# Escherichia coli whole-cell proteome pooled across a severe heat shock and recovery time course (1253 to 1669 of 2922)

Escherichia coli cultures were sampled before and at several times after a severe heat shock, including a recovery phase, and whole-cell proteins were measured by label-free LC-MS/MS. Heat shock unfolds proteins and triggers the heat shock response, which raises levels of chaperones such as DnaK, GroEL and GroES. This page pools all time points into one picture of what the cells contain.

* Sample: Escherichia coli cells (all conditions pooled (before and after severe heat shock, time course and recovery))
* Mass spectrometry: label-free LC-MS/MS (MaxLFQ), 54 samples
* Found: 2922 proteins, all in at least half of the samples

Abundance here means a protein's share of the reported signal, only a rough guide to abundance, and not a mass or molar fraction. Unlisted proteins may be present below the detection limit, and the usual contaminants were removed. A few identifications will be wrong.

* hipA Serine/threonine-protein kinase toxin HipA [P23874] [0.014%]
* topB DNA topoisomerase 3 [P14294] [0.014%]
* perM Putative permease PerM [P0AFI9] [0.014%, found in 52 of 54]
* dgcE Probable diguanylate cyclase DgcE [P38097] [0.014%, found in 53 of 54]
* mrcB Penicillin-binding protein 1B [P02919] [0.014%]
* murF UDP-N-acetylmuramoyl-tripeptide--D-alanyl-D-alanine ligase [P11880] [0.014%]
* rcnB Nickel/cobalt homeostasis protein RcnB [P64534] [0.014%]
* ydgJ Uncharacterized oxidoreductase YdgJ [P77376] [0.014%]
* gsk Guanosine-inosine kinase [P0AEW6] [0.014%]
* truD tRNA pseudouridine synthase D [Q57261] [0.014%]
* mlaE Intermembrane phospholipid transport system permease protein MlaE [P64606] [0.014%]
* purK N5-carboxyaminoimidazole ribonucleotide synthase [P09029] [0.014%]
* bhsA Multiple stress resistance protein BhsA [P0AB40] [0.014%]
* malF Maltose/maltodextrin transport system permease protein MalF [P02916] [0.014%]
* mlaF Intermembrane phospholipid transport system ATP-binding protein MlaF [P63386] [0.013%]
* ygiF Inorganic triphosphatase [P30871] [0.013%]
* qorB Quinone oxidoreductase 2 [P39315] [0.013%]
* ompW Outer membrane protein W [P0A915] [0.013%]
* udp Uridine phosphorylase [P12758] [0.013%]
* amiB N-acetylmuramoyl-L-alanine amidase AmiB [P26365] [0.013%]
* ubiF 3-demethoxyubiquinol 3-hydroxylase [P75728] [0.013%]
* murD UDP-N-acetylmuramoylalanine--D-glutamate ligase [P14900] [0.013%]
* plaP Low-affinity putrescine importer PlaP [P0AA47] [0.013%]
* yqgF Putative pre-16S rRNA nuclease [P0A8I1] [0.013%]
* cysA Sulfate/thiosulfate import ATP-binding protein CysA [P16676] [0.013%, found in 53 of 54]
* lldP L-lactate permease [P33231] [0.013%, found in 53 of 54]
* trhP tRNA hydroxylation protein P [P76403] [0.013%]
* guaD Guanine deaminase [P76641] [0.013%]
* cysJ Sulfite reductase [NADPH] flavoprotein alpha-component [P38038] [0.013%]
* lsrB Autoinducer 2-binding protein LsrB [P76142] [0.013%]
* pgi Glucose-6-phosphate isomerase [P0A6T1] [0.013%]
* rpiR HTH-type transcriptional regulator RpiR [P0ACS7] [0.013%]
* lsrF 3-hydroxy-5-phosphonooxypentane-2,4-dione thiolase [P76143] [0.013%]
* yibL Uncharacterized protein YibL [P0ADK8] [0.013%]
* mutT 8-oxo-dGTP diphosphatase [P08337] [0.013%]
* zapD Cell division protein ZapD [P36680] [0.013%]
* fabY Probable acyltransferase FabY [P0ADQ2] [0.013%]
* nanK N-acetylmannosamine kinase [P45425] [0.013%]
* ansA L-asparaginase 1 [P0A962] [0.013%]
* cyaA Adenylate cyclase [P00936] [0.013%]
* sapA Probable ABC transporter periplasmic-binding protein SapA [Q47622] [0.013%]
* ratA Ribosome association toxin RatA [P0AGL5] [0.013%]
* nnr Bifunctional NAD(P)H-hydrate repair enzyme Nnr [P31806] [0.013%]
* carB Carbamoyl phosphate synthase large chain [P00968] [0.013%]
* serB Phosphoserine phosphatase [P0AGB0] [0.013%]
* ybaA Uncharacterized protein YbaA [P0AAQ6] [0.013%]
* gppA Guanosine-5'-triphosphate,3'-diphosphate pyrophosphatase [P25552] [0.013%]
* cydC Glutathione/L-cysteine transport system ATP-binding/permease protein CydC [P23886] [0.013%]
* yjjX Inosine/xanthosine triphosphatase [P39411] [0.013%]
* allR HTH-type transcriptional repressor AllR [P0ACN4] [0.013%]
* hisF Imidazole glycerol phosphate synthase subunit HisF [P60664] [0.013%]
* mug G/U mismatch-specific DNA glycosylase [P0A9H1] [0.013%]
* yciH Uncharacterized protein YciH [P08245] [0.013%]
* ypfJ Uncharacterized protein YpfJ [P64429] [0.013%]
* yciI Protein YciI [P0AB55] [0.013%]
* sbmC DNA gyrase inhibitor [P33012] [0.013%]
* cpdA 3',5'-cyclic adenosine monophosphate phosphodiesterase CpdA [P0AEW4] [0.013%]
* narK Nitrate/nitrite antiporter NarK [P10903] [0.013%]
* glnE Bifunctional glutamine synthetase adenylyltransferase/adenylyl-removing enzyme [P30870] [0.013%]
* ilvA L-threonine dehydratase biosynthetic IlvA [P04968] [0.013%]
* yqjH NADPH-dependent ferric-chelate reductase [Q46871] [0.013%]
* spy Periplasmic chaperone Spy [P77754] [0.013%]
* yciT Uncharacterized HTH-type transcriptional regulator YciT [P76034] [0.013%]
* trpB Tryptophan synthase beta chain [P0A879] [0.013%]
* elaA Protein ElaA [P0AEH3] [0.013%]
* dsbG Thiol:disulfide interchange protein DsbG [P77202] [0.013%]
* lapA Lipopolysaccharide assembly protein A [P0ACV4] [0.013%]
* lpxC UDP-3-O-acyl-N-acetylglucosamine deacetylase [P0A725] [0.013%]
* coaA Pantothenate kinase [P0A6I3] [0.013%]
* yqcA Flavodoxin YqcA [P65367] [0.013%]
* argT Lysine/arginine/ornithine-binding periplasmic protein [P09551] [0.013%]
* ybjD Uncharacterized protein YbjD [P75828] [0.013%]
* lplA Lipoate-protein ligase A [P32099] [0.013%]
* rdsA Ribosomal RNA dihydrouridine synthase [P37631] [0.013%]
* rsmE Ribosomal RNA small subunit methyltransferase E [P0AGL7] [0.013%]
* lolE Lipoprotein-releasing system transmembrane protein LolE [P75958] [0.013%]
* yddE Uncharacterized isomerase YddE [P37757] [0.013%]
* lpxB Lipid-A-disaccharide synthase [P10441] [0.013%]
* osmB Osmotically-inducible lipoprotein B [P0ADA7] [0.013%]
* rarA Replication-associated recombination protein A [P0AAZ4] [0.013%]
* rimJ [Ribosomal protein uS5]-alanine N-acetyltransferase [P0A948] [0.013%]
* pdeL Cyclic di-GMP phosphodiesterase PdeL [P21514] [0.013%]
* thrB Homoserine kinase [P00547] [0.013%]
* dcd dCTP deaminase [P28248] [0.013%]
* racR DNA-binding transcriptional repressor RacR [P76062] [0.013%]
* hemE Uroporphyrinogen decarboxylase [P29680] [0.013%]
* ynhG Probable L,D-transpeptidase YnhG [P76193] [0.013%]
* aroC Chorismate synthase [P12008] [0.013%]
* ytfP Gamma-glutamylcyclotransferase family protein YtfP [P0AE48] [0.013%]
* glnD Bifunctional uridylyltransferase/uridylyl-removing enzyme [P27249] [0.013%]
* rbn Ribonuclease BN [P0A8V0] [0.013%]
* sodC Superoxide dismutase [Cu-Zn] [P0AGD1] [0.013%]
* trkA Trk system potassium uptake protein TrkA [P0AGI8] [0.013%]
* gss Bifunctional glutathionylspermidine synthetase/amidase [P0AES0] [0.013%]
* yjdC HTH-type transcriptional regulator YjdC [P0ACU7] [0.012%]
* argE Acetylornithine deacetylase [P23908] [0.012%]
* yeiE Uncharacterized HTH-type transcriptional regulator YeiE [P0ACR4] [0.012%]
* aes Acetyl esterase [P23872] [0.012%]
* yafT Uncharacterized lipoprotein YafT [P77339] [0.012%, found in 47 of 54]
* macA Macrolide export protein MacA [P75830] [0.012%]
* mraY Phospho-N-acetylmuramoyl-pentapeptide-transferase [P0A6W3] [0.012%]
* amn AMP nucleosidase [P0AE12] [0.012%]
* nfi Endonuclease V [P68739] [0.012%]
* bcsZ Endoglucanase [P37651] [0.012%, found in 42 of 54]
* hsdS Type I restriction enzyme EcoKI specificity subunit [P05719] [0.012%]
* tatC Sec-independent protein translocase protein TatC [P69423] [0.012%]
* ylaC Inner membrane protein YlaC [P0AAS0] [0.012%, found in 49 of 54]
* hlyE Hemolysin E, chromosomal [P77335] [0.012%]
* mdoB Phosphoglycerol transferase I [P39401] [0.012%]
* cmoA Carboxy-S-adenosyl-L-methionine synthase [P76290] [0.012%]
* efeO Iron uptake system component EfeO [P0AB24] [0.012%]
* yggT Uncharacterized protein YggT [P64564] [0.012%]
* fecB Fe(3+) dicitrate-binding periplasmic protein FecB [P15028] [0.012%]
* garK Glycerate 2-kinase [P23524] [0.012%]
* menC o-succinylbenzoate synthase [P29208] [0.012%]
* yqjG Glutathionyl-hydroquinone reductase YqjG [P42620] [0.012%]
* ydeN Uncharacterized sulfatase YdeN [P77318] [0.012%]
* yjjV Uncharacterized metal-dependent hydrolase YjjV [P39408] [0.012%]
* hemN Oxygen-independent coproporphyrinogen III oxidase [P32131] [0.012%]
* uhpA Transcriptional regulatory protein UhpA [P0AGA6] [0.012%]
* frmB S-formylglutathione hydrolase FrmB [P51025] [0.012%]
* mscL Large-conductance mechanosensitive channel [P0A742] [0.012%]
* yeaO Uncharacterized protein YeaO [P76243] [0.012%]
* yehZ Glycine betaine-binding protein YehZ [P33362] [0.012%, found in 53 of 54]
* ftsI Peptidoglycan D,D-transpeptidase FtsI [P0AD68] [0.012%]
* rsxG Ion-translocating oxidoreductase complex subunit G [P77285] [0.012%]
* yrfG GMP/IMP nucleotidase YrfG [P64636] [0.012%]
* eptC Phosphoethanolamine transferase EptC [P0CB39] [0.012%]
* ybaL Putative cation/proton antiporter YbaL [P39830] [0.012%]
* coaBC Coenzyme A biosynthesis bifunctional protein CoaBC [P0ABQ0] [0.012%]
* tam Trans-aconitate 2-methyltransferase [P76145] [0.012%]
* yedF Putative sulfur carrier protein YedF [P0AA31] [0.012%]
* hybO Hydrogenase-2 small chain [P69741] [0.012%]
* mdtF Multidrug resistance protein MdtF [P37637] [0.012%]
* pdxI Pyridoxine 4-dehydrogenase [P25906] [0.012%]
* pdxA 4-hydroxythreonine-4-phosphate dehydrogenase [P19624] [0.012%]
* trpA Tryptophan synthase alpha chain [P0A877] [0.012%]
* yjjA Uncharacterized protein YjjA [P18390] [0.012%, found in 46 of 54]
* rcsD Phosphotransferase RcsD [P39838] [0.012%]
* yjdI Uncharacterized protein YjdI [P0AF59] [0.012%]
* cytR HTH-type transcriptional repressor CytR [P0ACN7] [0.012%]
* dgcM Diguanylate cyclase DgcM [P77302] [0.012%]
* yihS Sulfoquinovose isomerase [P32140] [0.012%, found in 52 of 54]
* znuA High-affinity zinc uptake system protein ZnuA [P39172] [0.012%]
* fpr Flavodoxin/ferredoxin--NADP reductase [P28861] [0.012%]
* yibF Uncharacterized GST-like protein YibF [P0ACA1] [0.012%]
* rstA Transcriptional regulatory protein RstA [P52108] [0.012%]
* flk Flagellar regulator flk [P15286] [0.012%]
* ydeJ Protein YdeJ [P31131] [0.012%]
* ldcA Murein tetrapeptide carboxypeptidase [P76008] [0.012%]
* pncC Nicotinamide-nucleotide amidohydrolase PncC [P0A6G3] [0.012%]
* amyA Cytoplasmic alpha-amylase [P26612] [0.012%]
* metL Bifunctional aspartokinase/homoserine dehydrogenase 2 [P00562] [0.012%]
* yhhA Uncharacterized protein YhhA [P0ADX7] [0.012%]
* hflD High frequency lysogenization protein HflD [P25746] [0.012%]
* ybjI 5-amino-6-(5-phospho-D-ribitylamino)uracil phosphatase YbjI [P75809] [0.012%]
* modE DNA-binding transcriptional dual regulator ModE [P0A9G8] [0.012%]
* lsrG (4S)-4-hydroxy-5-phosphonooxypentane-2,3-dione isomerase [P64461] [0.012%]
* proXp-y Multifunctional Ser/Thr-tRNA deacylase ProXp-y [P64483] [0.012%]
* ycgM Oxaloacetate tautomerase YcgM [P76004] [0.012%]
* mutY Adenine DNA glycosylase [P17802] [0.012%]
* nirB Nitrite reductase (NADH) large subunit [P08201] [0.012%]
* puuC NADP/NAD-dependent aldehyde dehydrogenase PuuC [P23883] [0.012%, found in 51 of 54]
* ygiC Putative acid--amine ligase YgiC [P0ADT5] [0.012%]
* nfrA Bacteriophage adsorption protein A [P31600] [0.012%]
* dapF Diaminopimelate epimerase [P0A6K1] [0.012%]
* tusE Sulfurtransferase TusE [P0AB18] [0.012%]
* psiF Phosphate starvation-inducible protein PsiF [P0AFM4] [0.012%]
* pqiB Intermembrane transport protein PqiB [P43671] [0.012%]
* hisD Histidinol dehydrogenase [P06988] [0.012%]
* trxC Thioredoxin 2 [P0AGG4] [0.012%]
* frlR Probable fructoselysine utilization operon transcriptional repressor [P45544] [0.012%]
* dxr 1-deoxy-D-xylulose 5-phosphate reductoisomerase [P45568] [0.012%]
* rihA Pyrimidine-specific ribonucleoside hydrolase RihA [P41409] [0.012%]
* nudF ADP-ribose pyrophosphatase [Q93K97] [0.012%]
* era GTPase Era [P06616] [0.012%]
* yiaO 2,3-diketo-L-gulonate-binding periplasmic protein YiaO [P37676] [0.012%, found in 50 of 54]
* flgH Flagellar L-ring protein [P0A6S0] [0.012%]
* ygeW Putative carbamoyltransferase YgeW [Q46803] [0.012%]
* pspC Phage shock protein C [P0AFN2] [0.012%, found in 44 of 54]
* hslJ Heat shock protein HslJ [P52644] [0.012%]
* glsA1 Glutaminase 1 [P77454] [0.012%]
* aroF Phospho-2-dehydro-3-deoxyheptonate aldolase, Tyr-sensitive [P00888] [0.012%]
* truA tRNA pseudouridine synthase A [P07649] [0.012%]
* ydcF Protein YdcF [P34209] [0.012%]
* sseB Protein SseB [P0AFZ1] [0.012%]
* argG Argininosuccinate synthase [P0A6E4] [0.011%]
* dbpA ATP-dependent RNA helicase DbpA [P21693] [0.011%]
* purN Phosphoribosylglycinamide formyltransferase [P08179] [0.011%]
* recR Recombination protein RecR [P0A7H6] [0.011%]
* ygbI Uncharacterized HTH-type transcriptional regulator YgbI [P52598] [0.011%]
* nupG Nucleoside permease NupG [P0AFF4] [0.011%]
* ubiB Probable protein kinase UbiB [P0A6A0] [0.011%]
* wecD dTDP-fucosamine acetyltransferase [P27832] [0.011%]
* yoaC Uncharacterized protein YoaC [P64490] [0.011%]
* dppF Dipeptide transport ATP-binding protein DppF [P37313] [0.011%]
* yecM Protein YecM [P52007] [0.011%]
* fdoH Formate dehydrogenase-O iron-sulfur subunit [P0AAJ5] [0.011%]
* dusB tRNA-dihydrouridine synthase B [P0ABT5] [0.011%]
* nuoJ NADH-quinone oxidoreductase subunit J [P0AFE0] [0.011%]
* ubiI 2-octaprenylphenol hydroxylase [P25535] [0.011%]
* carA Carbamoyl phosphate synthase small chain [P0A6F1] [0.011%]
* evgA DNA-binding transcriptional activator EvgA [P0ACZ4] [0.011%]
* pxpC 5-oxoprolinase subunit C [P75745] [0.011%]
* mdtA Multidrug resistance protein MdtA [P76397] [0.011%]
* ispE 4-diphosphocytidyl-2-C-methyl-D-erythritol kinase [P62615] [0.011%]
* alr Alanine racemase, biosynthetic [P0A6B4] [0.011%]
* bepA Beta-barrel assembly-enhancing protease [P66948] [0.011%]
* speB Agmatinase [P60651] [0.011%]
* rbsC Ribose import permease protein RbsC [P0AGI1] [0.011%]
* sufE Cysteine desulfuration protein SufE [P76194] [0.011%, found in 53 of 54]
* uvrB UvrABC system protein B [P0A8F8] [0.011%]
* ypdB Transcriptional regulatory protein YpdB [P0AE39] [0.011%]
* nanR HTH-type transcriptional repressor NanR [P0A8W0] [0.011%]
* yebG Uncharacterized protein YebG [P0ACY9] [0.011%]
* yeiG S-formylglutathione hydrolase YeiG [P33018] [0.011%]
* dnaE DNA polymerase III subunit alpha [P10443] [0.011%]
* ydhV Uncharacterized oxidoreductase YdhV [P76192] [0.011%, found in 53 of 54]
* ribF Bifunctional riboflavin kinase/FMN adenylyltransferase [P0AG40] [0.011%]
* yccX Acylphosphatase [P0AB65] [0.011%]
* murG UDP-N-acetylglucosamine--N-acetylmuramyl-(pentapeptide) pyrophosphoryl-undecaprenol N-acetylglucosamine transferase [P17443] [0.011%]
* mreC Cell shape-determining protein MreC [P16926] [0.011%]
* ydcJ 2-oxoadipate dioxygenase/decarboxylase [P76097] [0.011%]
* rna Ribonuclease I [P21338] [0.011%]
* marR Multiple antibiotic resistance protein MarR [P27245] [0.011%]
* ycjQ D-guloside 3-dehydrogenase [P76043] [0.011%]
* fic Probable protein adenylyltransferase Fic [P20605] [0.011%]
* ubiH 2-octaprenyl-6-methoxyphenol hydroxylase [P25534] [0.011%]
* cusR Transcriptional regulatory protein CusR [P0ACZ8] [0.011%]
* gutQ Arabinose 5-phosphate isomerase GutQ [P17115] [0.011%]
* entB Enterobactin synthase component B [P0ADI4] [0.011%]
* yagE Putative 2-dehydro-3-deoxy-D-gluconate aldolase YagE [P75682] [0.011%]
* tsaB tRNA threonylcarbamoyladenosine biosynthesis protein TsaB [P76256] [0.011%]
* yejA Uncharacterized protein YejA [P33913] [0.011%, found in 50 of 54]
* otsB Trehalose-6-phosphate phosphatase [P31678] [0.011%]
* gmhB D-glycero-beta-D-manno-heptose-1,7-bisphosphate 7-phosphatase [P63228] [0.011%]
* trmD tRNA (guanine-N(1)-)-methyltransferase [P0A873] [0.011%]
* rseP Regulator of sigma-E protease RseP [P0AEH1] [0.011%]
* sfsA Sugar fermentation stimulation protein A [P0A823] [0.011%]
* ade Adenine deaminase [P31441] [0.011%]
* speG Spermidine N(1)-acetyltransferase [P0A951] [0.011%]
* hypD Hydrogenase maturation factor HypD [P24192] [0.011%]
* yjfP Esterase YjfP [P39298] [0.011%]
* queF NADPH-dependent 7-cyano-7-deazaguanine reductase [Q46920] [0.011%]
* dinJ Antitoxin DinJ [Q47150] [0.011%]
* lptF Lipopolysaccharide export system permease protein LptF [P0AF98] [0.011%]
* mdaB NADPH:quinone oxidoreductase MdaB [P0AEY5] [0.011%]
* gsiB Glutathione-binding protein GsiB [P75797] [0.011%]
* mnmE tRNA modification GTPase MnmE [P25522] [0.011%]
* yobA Protein YobA [P0AA57] [0.011%, found in 53 of 54]
* tusA Sulfur carrier protein TusA [P0A890] [0.011%]
* rsxC Ion-translocating oxidoreductase complex subunit C [P77611] [0.011%]
* lgoR Probable HTH-type transcriptional regulator LgoR [P39399] [0.011%, found in 47 of 54]
* pyrI Aspartate carbamoyltransferase regulatory chain [P0A7F3] [0.011%]
* patZ Peptidyl-lysine N-acetyltransferase PatZ [P76594] [0.011%]
* bioH Pimeloyl-[acyl-carrier protein] methyl ester esterase [P13001] [0.011%]
* cysG Siroheme synthase [P0AEA8] [0.011%]
* slt Soluble lytic murein transglycosylase [P0AGC3] [0.011%]
* recJ Single-stranded-DNA-specific exonuclease RecJ [P21893] [0.011%]
* potC Spermidine/putrescine transport system permease protein PotC [P0AFK6] [0.011%]
* plsX Phosphate acyltransferase [P27247] [0.011%]
* ftsX Cell division protein FtsX [P0AC30] [0.011%]
* yecA Uncharacterized protein YecA [P0AD05] [0.011%]
* yfhM Alpha-2-macroglobulin [P76578] [0.011%]
* thiB Thiamine-binding periplasmic protein [P31550] [0.011%]
* mhpR DNA-binding transcriptional activator MhpR [P77569] [0.011%]
* ftsN Cell division protein FtsN [P29131] [0.011%]
* ycjG L-Ala-D/L-Glu epimerase [P51981] [0.011%]
* ypeA Acetyltransferase YpeA [P76539] [0.011%]
* rsmI Ribosomal RNA small subunit methyltransferase I [P67087] [0.011%]
* djlA Co-chaperone protein DjlA [P31680] [0.011%]
* chaB Putative cation transport regulator ChaB [P0AE63] [0.011%]
* modF ABC transporter ATP-binding protein ModF [P31060] [0.011%]
* recF DNA replication and repair protein RecF [P0A7H0] [0.011%]
* yieP Uncharacterized HTH-type transcriptional regulator YieP [P31475] [0.011%]
* glpR Glycerol-3-phosphate regulon repressor [P0ACL0] [0.011%]
* uvrC UvrABC system protein C [P0A8G0] [0.011%]
* recG ATP-dependent DNA helicase RecG [P24230] [0.011%]
* kgtP Alpha-ketoglutarate permease [P0AEX3] [0.01%]
* surE 5'/3'-nucleotidase SurE [P0A840] [0.01%]
* dnaX DNA polymerase III subunit tau [P06710] [0.01%]
* ynfG Probable anaerobic dimethyl sulfoxide reductase chain YnfG [P0AAJ1] [0.01%]
* fucA L-fuculose phosphate aldolase [P0AB87] [0.01%, found in 53 of 54]
* iadA Isoaspartyl dipeptidase [P39377] [0.01%]
* rpoN RNA polymerase sigma-54 factor [P24255] [0.01%]
* nfo Endonuclease 4 [P0A6C1] [0.01%]
* dgt Deoxyguanosinetriphosphate triphosphohydrolase [P15723] [0.01%]
* yadE Uncharacterized protein YadE [P31666] [0.01%, found in 38 of 54]
* cstA Peptide transporter CstA [P15078] [0.01%]
* zur Zinc uptake regulation protein [P0AC51] [0.01%]
* yfgJ Uncharacterized protein YfgJ [P76575] [0.01%]
* ybjN Uncharacterized protein YbjN [P0AAY6] [0.01%]
* yjhU Uncharacterized transcriptional regulator YjhU [P39356] [0.01%]
* iscR HTH-type transcriptional regulator IscR [P0AGK8] [0.01%]
* gltL Glutamate/aspartate import ATP-binding protein GltL [P0AAG3] [0.01%]
* phnO Aminoalkylphosphonate N-acetyltransferase [P16691] [0.01%]
* priC Replication restart protein PriC [P23862] [0.01%]
* rnlA mRNA endoribonuclease toxin LS [P52129] [0.01%]
* alaA Glutamate-pyruvate aminotransferase AlaA [P0A959] [0.01%]
* rppH RNA pyrophosphohydrolase [P0A776] [0.01%]
* tcyN L-cystine transport system ATP-binding protein TcyN [P37774] [0.01%]
* lipB Octanoyltransferase [P60720] [0.01%]
* treF Cytoplasmic trehalase [P62601] [0.01%]
* agaV N-acetylgalactosamine-specific phosphotransferase enzyme IIB component 2 [P42904] [0.01%]
* yaiI UPF0178 protein YaiI [P0A8D3] [0.01%]
* xylA Xylose isomerase [P00944] [0.01%]
* trmH tRNA (guanosine(18)-2'-O)-methyltransferase [P0AGJ2] [0.01%]
* uspC Universal stress protein C [P46888] [0.01%]
* mqsA Antitoxin MqsA [Q46864] [0.01%]
* spoT Bifunctional (p)ppGpp synthase/hydrolase SpoT [P0AG24] [0.01%]
* ygeY Uncharacterized protein YgeY [P65807] [0.01%]
* fetA Probable iron export ATP-binding protein FetA [P77279] [0.01%]
* mntR Transcriptional regulator MntR [P0A9F1] [0.01%]
* ftsK DNA translocase FtsK [P46889] [0.01%]
* wecB UDP-N-acetylglucosamine 2-epimerase [P27828] [0.01%]
* ftsP Cell division protein FtsP [P26648] [0.01%]
* ytfE Iron-sulfur cluster repair protein YtfE [P69506] [0.01%]
* metE 5-methyltetrahydropteroyltriglutamate--homocysteine methyltransferase [P25665] [0.01%]
* ydcI Uncharacterized HTH-type transcriptional regulator YdcI [P77171] [0.01%]
* fadI 3-ketoacyl-CoA thiolase FadI [P76503] [0.01%]
* xseA Exodeoxyribonuclease 7 large subunit [P04994] [0.01%]
* tatE Sec-independent protein translocase protein TatE [P0A843] [0.01%]
* ruvA Holliday junction branch migration complex subunit RuvA [P0A809] [0.01%]
* csiE Stationary phase-inducible protein CsiE [P54901] [0.01%]
* pcm Protein-L-isoaspartate O-methyltransferase [P0A7A5] [0.01%]
* argP HTH-type transcriptional regulator ArgP [P0A8S1] [0.01%]
* yfbR 5'-deoxynucleotidase YfbR [P76491] [0.01%]
* ygfK Putative oxidoreductase YgfK [Q46811] [0.01%]
* yedE Probable transporter YedE [P31064] [0.01%]
* trmO tRNA (adenine(37)-N6)-methyltransferase [P28634] [0.01%]
* yhdE dTTP/UTP pyrophosphatase [P25536] [0.01%]
* hscB Co-chaperone protein HscB [P0A6L9] [0.01%]
* gntK Thermoresistant gluconokinase [P46859] [0.01%]
* aroE Shikimate dehydrogenase (NADP(+)) [P15770] [0.01%]
* artP Arginine transport ATP-binding protein ArtP [P0AAF6] [0.01%]
* birA Bifunctional ligase/repressor BirA [P06709] [0.01%]
* lysP Lysine-specific permease LysP [P25737] [0.0099%]
* gcvR Glycine cleavage system transcriptional repressor [P0A9I3] [0.0099%]
* hemH Ferrochelatase [P23871] [0.0099%]
* uxaB Altronate oxidoreductase [P0A6L7] [0.0099%]
* clsB Cardiolipin synthase B [P0AA84] [0.0099%]
* tyrA T-protein [P07023] [0.0098%]
* cydD Glutathione/L-cysteine transport system ATP-binding/permease protein CydD [P29018] [0.0098%]
* dedD Cell division protein DedD [P09549] [0.0098%]
* yidB Uncharacterized protein YidB [P09996] [0.0098%]
* eutB Ethanolamine ammonia-lyase large subunit [P0AEJ6] [0.0098%]
* bisC Biotin sulfoxide reductase [P20099] [0.0098%]
* yjiM Putative dehydratase subunit YjiM [P39384] [0.0098%]
* yqjE Inner membrane protein YqjE [P64585] [0.0098%]
* narZ Respiratory nitrate reductase 2 alpha chain [P19319] [0.0098%]
* gadE Transcriptional regulator GadE [P63204] [0.0097%, found in 50 of 54]
* recC RecBCD enzyme subunit RecC [P07648] [0.0097%]
* sufC Probable ATP-dependent transporter SufC [P77499] [0.0097%]
* appA Phytase AppA [P07102] [0.0097%]
* ydcH Uncharacterized protein YdcH [P0ACW6] [0.0097%, found in 52 of 54]
* yojI ABC transporter ATP-binding/permease protein YojI [P33941] [0.0097%]
* lasT Uncharacterized tRNA/rRNA methyltransferase LasT [P37005] [0.0097%]
* ybaK Cys-tRNA(Pro)/Cys-tRNA(Cys) deacylase YbaK [P0AAR3] [0.0097%]
* sixA Phosphohistidine phosphatase SixA [P76502] [0.0096%]
* narY Respiratory nitrate reductase 2 beta chain [P19318] [0.0096%]
* lpxL Lipid A biosynthesis lauroyltransferase [P0ACV0] [0.0096%]
* hspQ Heat shock protein HspQ [P0AB20] [0.0096%, found in 46 of 54]
* matP Macrodomain Ter protein [P0A8N0] [0.0096%]
* dinG ATP-dependent DNA helicase DinG [P27296] [0.0096%]
* rpoH RNA polymerase sigma factor RpoH [P0AGB3] [0.0095%]
* rnpA Ribonuclease P protein component [P0A7Y8] [0.0095%]
* rep ATP-dependent DNA helicase Rep [P09980] [0.0095%]
* yigB 5-amino-6-(5-phospho-D-ribitylamino)uracil phosphatase YigB [P0ADP0] [0.0095%]
* garD Galactarate dehydratase (L-threo-forming) [P39829] [0.0095%]
* dinI DNA damage-inducible protein I [P0ABR1] [0.0095%]
* lptC Lipopolysaccharide export system protein LptC [P0ADV9] [0.0095%]
* cyaY Iron-sulfur cluster assembly protein CyaY [P27838] [0.0094%]
* degS Serine endoprotease DegS [P0AEE3] [0.0094%]
* ychA UPF0162 protein YchA [P0AGM5] [0.0094%]
* zntB Zinc transport protein ZntB [P64423] [0.0094%]
* ygdR Uncharacterized lipoprotein YgdR [P65294] [0.0094%, found in 49 of 54]
* rhtC Threonine efflux protein [P0AG38] [0.0093%, found in 52 of 54]
* yaiA Uncharacterized protein YaiA [P0AAN5] [0.0093%]
* moaA GTP 3',8-cyclase [P30745] [0.0093%]
* rpmH Large ribosomal subunit protein bL34 [P0A7P5] [0.0093%]
* yehS Uncharacterized protein YehS [P33355] [0.0093%]
* selB Selenocysteine-specific elongation factor [P14081] [0.0093%]
* puuA Gamma-glutamylputrescine synthetase PuuA [P78061] [0.0093%, found in 46 of 54]
* ycjN Putative ABC transporter periplasmic-binding protein YcjN [P76042] [0.0093%]
* nhaB Na(+)/H(+) antiporter NhaB [P0AFA7] [0.0092%]
* coaD Phosphopantetheine adenylyltransferase [P0A6I6] [0.0092%]
* rlmD 23S rRNA (uracil(1939)-C(5))-methyltransferase RlmD [P55135] [0.0092%]
* puuD Gamma-glutamyl-gamma-aminobutyrate hydrolase PuuD [P76038] [0.0092%, found in 48 of 54]
* aroD 3-dehydroquinate dehydratase [P05194] [0.0092%]
* gnsA Protein GnsA [P0AC92] [0.0092%]
* iclR Transcriptional repressor IclR [P16528] [0.0092%]
* pmrD Signal transduction protein PmrD [P37590] [0.0092%]
* yfcU Putative outer membrane usher protein YfcU [P77196] [0.0092%, found in 47 of 54]
* tcdA tRNA threonylcarbamoyladenosine dehydratase [Q46927] [0.0091%]
* cpxA Sensor histidine kinase CpxA [P0AE82] [0.0091%]
* smg Protein Smg [P0A828] [0.0091%, found in 50 of 54]
* lnt Apolipoprotein N-acyltransferase [P23930] [0.0091%]
* glnQ Glutamine transport ATP-binding protein GlnQ [P10346] [0.0091%]
* insH6 Transposase InsH for insertion sequence element IS5H [P0CE53] [0.0091%]
* hypB Hydrogenase maturation factor HypB [P0AAN3] [0.0091%]
* lsrK Autoinducer-2 kinase [P77432] [0.0091%, found in 34 of 54]
* ydeS Uncharacterized fimbrial-like protein YdeS [P77789] [0.0091%]
* mipA MltA-interacting protein [P0A908] [0.009%]
* yegU Uncharacterized protein YegU [P76418] [0.009%]
* holC DNA polymerase III subunit chi [P28905] [0.009%]
* yahD Putative ankyrin repeat protein YahD [P77736] [0.009%]
* fadA 3-ketoacyl-CoA thiolase FadA [P21151] [0.009%, found in 51 of 54]
* yfjH Uncharacterized protein YfjH [P52123] [0.009%, found in 43 of 54]
* dnaG DNA primase [P0ABS5] [0.009%]
* nadR Trifunctional NAD biosynthesis/regulator protein NadR [P27278] [0.009%]
* kduD 2-dehydro-3-deoxy-D-gluconate 5-dehydrogenase [P37769] [0.009%]
* yqjI Transcriptional regulator YqjI [P64588] [0.009%]
* sbcB Exodeoxyribonuclease I [P04995] [0.0089%]
* yeaC Uncharacterized protein YeaC [P76231] [0.0089%]
* puuE 4-aminobutyrate aminotransferase PuuE [P50457] [0.0089%, found in 48 of 54]
* yqfB N(4)-acetylcytidine amidohydrolase [P67603] [0.0089%]
* rfaH Transcription antitermination protein RfaH [P0AFW0] [0.0089%]